Title: Gallus gallus RPL31 60S ribosomal protein L31

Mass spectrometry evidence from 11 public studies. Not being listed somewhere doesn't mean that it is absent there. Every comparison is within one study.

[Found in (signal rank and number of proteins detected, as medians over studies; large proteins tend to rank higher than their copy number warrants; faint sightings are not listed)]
- chondrogenic micromass culture  rank 63 of 5900 (1 study)
- midbrain  rank 84 of 5800 (1 study)
- skeletal muscle  rank 85 of 1000 (1 study)
- DT40 cells  rank 240 of 5100 (2 studies, 190 to 290)
- liver  rank 280 of 3300 (2 studies, 130 to 440)
- brain  rank 400 of 6300 (1 study)
- embryonic fibroblasts  rank 560 of 2300 (1 study)
- bursa of Fabricius (Gallus gallus with Reticuloendotheliosis virus)  rank 1600 of 5600 (1 study)
- breast muscle  rank 900 of 1300 (1 study)

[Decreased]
- chondrogenic micromass cultures from chicken embryonic limb bud chondroprogenitor cells | day 15 vs day 1 of chondrogenic culture | 2.5x (n=3)
- chondrogenic micromass cultures from chicken embryonic limb bud chondroprogenitor cells | day 6 vs day 1 of chondrogenic culture | 2.2x (n=3)

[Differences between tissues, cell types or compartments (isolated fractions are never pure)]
- Gallus gallus embryo cells | migrasomes (collagen) vs cell body | 1.6x higher (n=3)